## Dusp4 (Dual specificity protein phosphatase 4), Mus musculus [Q8BFV3]

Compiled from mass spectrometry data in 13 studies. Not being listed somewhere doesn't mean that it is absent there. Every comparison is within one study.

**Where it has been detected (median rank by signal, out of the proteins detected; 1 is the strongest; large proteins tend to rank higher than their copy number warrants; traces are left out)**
posterior presomitic mesoderm  rank 4300 of 7400 (1 study)
MH22a cells  rank 4000 of 6300 (1 study)

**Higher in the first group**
activated vs naive, in primary B cells from mouse lymph nodes: quantified only in Activated control (n=3)
anti-IgM + anti-CD40 (40 h) vs naive, in B cells purified from lymph nodes of adult C57BL/6 mice: quantified only in IgM + CD40 (n=3)
anti-IgM + anti-CD40 + IL-4 (40 h) vs naive, in B cells purified from lymph nodes of adult C57BL/6 mice: quantified only in IgM + CD40 + IL-4 (n=3)
CD3/CD28 activation for 24 h vs non-stimulated, empty vector, in primary CD4+ T cells from mice transduced with an empty vector: quantified only in Control 24 h (n=4)
CD3/CD28 activation for 48 h vs non-stimulated, empty vector, in primary CD4+ T cells from mice transduced with an empty vector: quantified only in Control 48 h (n=4)
CD3/CD28 stimulation for 48 h vs not stimulated, Foxk1 knockout, in CD8+ T cells from wild-type mice: quantified only in KO 48 h (n=4)
4.5 h anti-CD3 restimulation vs IL-2 only, Usp30 knockout, in in vitro activated cytotoxic T lymphocytes from mouse, maintained in IL-2: 2.7× (n=4)
TCR restimulation (4 h) vs unstimulated, in cytotoxic CD8+ T cells (CTL) generated in culture from P14 TCR-transgenic mouse lymphocytes: quantified only in TCR 4 h (n=3)
Elp3 knockout vs control, both with 50 nM rapamycin, in mouse EPP2 pancreatic cancer cells with doxycycline-induced Cas9: 1.8× (n=5)
50 nM rapamycin (40 h) vs DMSO in Elp3 knockout cells, in mouse EPP2 pancreatic cancer cells with doxycycline-induced Cas9: 1.6× (n=5)
6-AN/Cys@ZIF-8 (24 h) vs untreated, in mouse Hepa1-6 hepatoma cells: 1.7× (n=4)
interleukin-4 (24 h) vs untreated, in wild type cells, in immortalized adult-derived mouse microglial (IMG) cells: 3.1× (n=3)
LPS (24 h) vs untreated, in wild type cells, in immortalized adult-derived mouse microglial (IMG) cells: 2.8× (n=3)
interleukin-4 (24 h) vs untreated, in Kdm5b knockout cells, in immortalized adult-derived mouse microglial (IMG) cells: 2.9× (n=3)
LPS (24 h) vs untreated, in Kdm5b knockout cells, in immortalized adult-derived mouse microglial (IMG) cells: 3.3× (n=3)
Tmed6 knockdown vs control, in mouse MIN6 pancreatic beta-cells: 1.8× (n=4)
Psmb7 knockout vs ROSA control knockout, both stimulated with LPS, in RAW264.7-Dox-Cas9 mouse macrophage cells with Cas9 induced by doxycycline: 1.7× (n=3)

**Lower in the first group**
MYCi361 vs untreated, both activated, in primary B cells from mouse lymph nodes: 1.8× (n=3)
cycloheximide vs none, during 4.5 h anti-CD3 restimulation, wild type, in in vitro activated cytotoxic T lymphocytes from mouse, maintained in IL-2: 2× (n=4)

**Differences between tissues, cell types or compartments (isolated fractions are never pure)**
posterior PSM vs anterior PSM, in Mus musculus: 7.3× higher (n=3)

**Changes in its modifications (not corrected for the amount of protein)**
S349 phosphorylation (Q8BFV3): Fgfr2 lacking exon 18 overexpression vs GFP, in mouse NMuMG mammary epithelial cells stably expressing the indicated construct: 3× higher (n=4)